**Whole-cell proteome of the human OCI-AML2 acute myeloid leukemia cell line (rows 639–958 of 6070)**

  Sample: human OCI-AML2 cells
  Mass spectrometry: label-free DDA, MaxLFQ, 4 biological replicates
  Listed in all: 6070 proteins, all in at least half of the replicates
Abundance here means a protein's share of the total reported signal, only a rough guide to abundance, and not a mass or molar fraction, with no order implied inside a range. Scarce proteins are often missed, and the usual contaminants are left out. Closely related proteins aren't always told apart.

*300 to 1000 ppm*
  EPB41L3 [Q9Y2J2]
  GMFG [O60234]
  PSMD13 [Q9UNM6]

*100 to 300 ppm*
  ABCF2 [Q9UG63]
  ABRACL [Q9P1F3]
  ACADM [P11310]
  ADH5 [P11766]
  ADSL [P30566]
  AFG3L2 [Q9Y4W6]
  AGPS [O00116]
  AIFM1 [O95831]
  AIMP1 [Q12904]
  AIMP2 [Q13155]
  AKR1B1 [P15121]
  AKR7A2 [O43488]
  ALDH9A1 [P49189]
  ANXA11 [P50995]
  AP2A1 [O95782]
  APEH [P13798]
  API5 [Q9BZZ5]
  APOBR [Q0VD83]
  APRT [P07741]
  ARCN1 [P48444]
  ARFGEF1 [Q9Y6D6]
  ARHGAP4 [P98171]
  ARHGAP45 [Q92619]
  ARHGEF1 [Q92888]
  ARHGEF6 [Q15052]
  ARL8B [Q9NVJ2]
  ATP1B3 [P54709]
  ATP5F1C [P36542]
  ATP5F1D [P30049]
  ATP5PO [P48047]
  ATP6V1C1 [P21283]
  ATXN10 [Q9UBB4]
  ATXN2L [Q8WWM7]
  B4DLN1 Mitochondrial dicarboxylate carrier
  BAZ1A [Q9NRL2]
  BAZ1B [Q9UIG0]
  BIN2 [Q9UBW5]
  BOLA2 [Q9H3K6]
  BUB3 [O43684]
  BZW2 [Q9Y6E2]
  CAPN2 [P17655]
  CAPNS1 [P04632]
  CAPZA2 [P47755]
  CBR1 [P16152]
  CCAR1 [Q8IX12]
  CDC5L [Q99459]
  CDK1 [P06493]
  CENPF [P49454]
  CHORDC1 [Q9UHD1]
  CIP29 [Q567R9]
  CKAP5 [Q14008]
  CLINT1 [Q14677]
  CLTA [P09496]
  CLUH [O75153]
  CNDP2 [Q96KP4]
  CNOT1 [A5YKK6]
  COMT [P21964]
  COX5B [P10606]
  CPSF6 [Q16630]
  CSK [P41240]
  CSTB [P04080]
  CTSC [P53634]
  CTSD [P07339]
  CTSG [P08311]
  DARS2 [Q6PI48]
  DCPS [Q96C86]
  DCTN1 [Q14203]
  DCTN2 [Q13561]
  DDT/DDTL [P30046]
  DDX18 [Q9NVP1]
  DDX46 [Q7L014]
  DDX6 [P26196]
  DECR1 [Q16698]
  DEK [P35659]
  DHX30 [Q7L2E3]
  DKC1 [O60832]
  DLAT [P10515]
  DNAJA2 [O60884]
  DNAJC7 [Q99615]
  DNAJC8 [O75937]
  DNM1L [O00429]
  DNM2 [P50570]
  DOCK10 [Q96BY6]
  DOCK2 [Q92608]
  DPP3 [Q9NY33]
  DTYMK [P23919]
  ECH1 [Q13011]
  ECHS1 [P30084]
  ECPAS [Q5VYK3]
  EEA1 [Q15075]
  EFHD2 [Q96C19]
  EIF1 [P41567]
  EIF2A [Q9BY44]
  EIF3F [O00303]
  EIF3H [O15372]
  EIF3J [O75822]
  EIF3K [Q9UBQ5]
  EIF3M [Q7L2H7]
  EIF4G2 [P78344]
  EIF6 [P56537]
  ERLIN2 [O94905]
  ESD [P10768]
  ESYT2 [A0FGR8]
  ETFB [P38117]
  EWSR1 [Q01844]
  EXOSC10 [Q01780]
  FARSA [Q9Y285]
  FARSB [Q9NSD9]
  FDPS [P14324]
  FKBP1A [P62942]
  FLII [Q13045]
  FUBP3 [Q96I24]
  FXR1 [P51114]
  GALK1 [P51570]
  GATD3 [P0DPI2]
  GFM1 [Q96RP9]
  GLRX3 [O76003]
  GNB1 [P62873]
  GRN [P28799]
  GSR [P00390]
  GTPBP4 [Q9BZE4]
  H1-10 [Q92522]
  H2AX [P16104]
  H3-3A [P84243]
  H3C1 [P68431]
  HCFC1 [P51610]
  HDAC1 [Q13547]
  HDHD5 [Q9BXW7]
  HEATR1 [Q9H583]
  HINT1 [P49773]
  HK2 [P52789]
  HLA-B [P01889]
  HLA-C [P10321]
  HMGN1 [P05114]
  HMGN2 [P05204]
  HNRNPH3 [P31942]
  HSP90AB2P [Q58FF8]
  HTATSF1 [O43719]
  IGF2R [P11717]
  IPO9 [Q96P70]
  ITPR1 [Q14643]
  LETM1 [O95202]
  LGALS9 [O00182]
  LMAN1 [P49257]
  LMAN2 [Q12907]
  LMNB2 [Q03252]
  LONP1 [P36776]
  LRPAP1 [P30533]
  LYPLA1 [O75608]
  MADD [Q8WXG6]
  MANF [P55145]
  MAPK1 [P28482]
  MAT2B [Q9NZL9]
  MDC1 [Q14676]
  MDN1 [Q9NU22]
  ME2 [P23368]
  METAP1 [P53582]
  MT-CO2 [P00403]
  MTA2 [O94776]
  MTREX [P42285]
  NACA [E9PAV3]
  NAMPT [P43490]
  NAP1L4 [Q99733]
  NAPRT [Q6XQN6]
  NAT10 [Q9H0A0]
  NCAM1 [P13591]
  NDRG1 [Q92597]
  NDUFS3 [O75489]
  NIT2 [Q9NQR4]
  NME1 [P15531]
  NOMO2/NOMO3 [Q5JPE7]
  NOP2 [P46087]
  NSF [P46459]
  NSFL1C [Q9UNZ2]
  NSUN2 [Q08J23]
  NUCKS1 [Q9H1E3]
  NUDT21 [O43809]
  NUP155 [O75694]
  NUP205 [Q92621]
  NUP214 [P35658]
  NUP98 [P52948]
  NUTF2 [P61970]
  OGDH [Q02218]
  OPA1 [O60313]
  PABPN1/BCL2L2 [Q86U42]
  PAFAH1B3 [Q15102]
  PCMT1 [P22061]
  PCNP [Q8WW12]
  PDCD11 [Q14690]
  PDHA1 [P08559]
  PDS5A [Q29RF7]
  PDS5B [Q9NTI5]
  PGLS [O95336]
  PGM1 [P36871]
  PLCG2 [P16885]
  PM20D2 [Q8IYS1]
  POLD1 [P28340]
  POLR2A [P24928]
  POLR2B [P30876]
  PPA2 [Q9H2U2]
  PPP2CA [P67775]
  PPP6R1 [Q9UPN7]
  PRDX4 [Q13162]
  PRKCD [Q05655]
  PRPF40A [O75400]
  PRPF6 [O94906]
  PSAT1 [Q9Y617]
  PSIP1 [O75475]
  PSMA2 [P25787]
  PSMA3 [P25788]
  PSMA4 [P25789]
  PSMB1 [P20618]
  PSMB7 [Q99436]
  PSMB8 [P28062]
  PSMC3 [P17980]
  PSMC5 [P62195]
  PSMC6 [P62333]
  PSMD12 [O00232]
  PSMD3 [O43242]
  PSMD6 [Q15008]
  PSMD7 [P51665]
  PSPC1 [Q8WXF1]
  PTK2B [Q14289]
  PUF60 [Q9UHX1]
  RAB10 [P61026]
  RAB11A [P62491]
  RAB2A [P61019]
  RAD50 [Q92878]
  RBM25 [P49756]
  RBM3 [P98179]
  RBM39 [Q14498]
  RBM8A [Q9Y5S9]
  RCC1 [P18754]
  RHOG [P84095]
  RPA1 [P27694]
  RPL22 [P35268]
  RPL35A [P18077]
  RPL36 [Q9Y3U8]
  RPL36AL [Q969Q0]
  RPS24 [P62847]
  RPS29 [P62273]
  RPS6KA1 [Q15418]
  RRM1 [P23921]
  RRP12 [Q5JTH9]
  RTN4 [Q9NQC3]
  RTRAF [Q9Y224]
  S100A6 [P06703]
  SAE1 [Q9UBE0]
  SAFB [Q15424]
  SCP2 [P22307]
  SEC23B [Q15437]
  SEC31A [O94979]
  SEC63 [Q9UGP8]
  SEPTIN2 [Q15019]
  SEPTIN7 [Q16181]
  SEPTIN9 [Q9UHD8]
  SF1 [Q15637]
  SFXN1 [Q9H9B4]
  SH3BGRL [O75368]
  SH3KBP1 [Q96B97]
  SIRPA [P78324]
  SLC25A5 [P05141]
  SMARCA4 [P51532]
  SMARCC1 [Q92922]
  SMARCC2 [Q8TAQ2]
  SMCHD1 [A6NHR9]
  SNCA [P37840]
  SNRPA [P09012]
  SNRPA1 [P09661]
  SNU13 [P55769]
  SON [P18583]
  SPN [P16150]
  SRM [P19623]
  SRP68 [Q9UHB9]
  SRP9 [P49458]
  SRSF9 [Q13242]
  SSR4 [P51571]
  STAT1 [P42224]
  STOML2 [Q9UJZ1]
  SUCLG2 [Q96I99]
  SUGT1 [Q9Y2Z0]
  SUN2 [Q9UH99]
  TAF15 [Q92804]
  TARDBP [Q13148]
  TBRG4 [Q969Z0]
  TCEA1 [P23193]
  TCERG1 [O14776]
  TMOD3 [Q9NYL9]
  TMX1 [Q9H3N1]
  TOMM70 [O94826]
  TUBB6 [Q9BUF5]
  TWF2 [Q6IBS0]
  TXNRD1 [Q16881]
  TYMP [P19971]
  U2SURP [O15042]
  UBA6 [A0AVT1]
  UBAP2L [Q14157]
  UBE2D3/UBE2D2 [P61077]
  UBE2M [P61081]
  UBE2V1 [Q13404]
  UBXN7 [O94888]
  UCHL5 [Q5LJA5]
  UNC13D [Q70J99]
  UPF1 [Q92900]
  UQCRFS1/UQCRFS1P1 [P47985]
  UQCRH [P07919]
  USO1 [O60763]
  USP14 [P54578]
  USP7 [Q93009]
  VAT1 [Q99536]
  VRK1 [Q99986]
  WDR11 [Q9BZH6]
  XPNPEP1 [Q9NQW7]
  XRN2 [Q9H0D6]
  YBX3 [P16989]
  ZC3HAV1 [Q7Z2W4]
  ZNF207 [O43670]